## PF3D7_1111900 Ubiquitinyl hydrolase 1 in Plasmodium falciparum

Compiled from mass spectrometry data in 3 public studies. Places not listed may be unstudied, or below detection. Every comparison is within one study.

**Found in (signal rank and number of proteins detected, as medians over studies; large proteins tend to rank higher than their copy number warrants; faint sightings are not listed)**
• stage V gametocytes | #1300 of 2300 (1 study)
• cultured cells | #2400 of 4100 (1 study)
• gametocytes | #2700 of 4300 (1 study)
• asexual blood stage (Plasmodium falciparum with Homo sapiens) | #3400 of 5900 (1 study)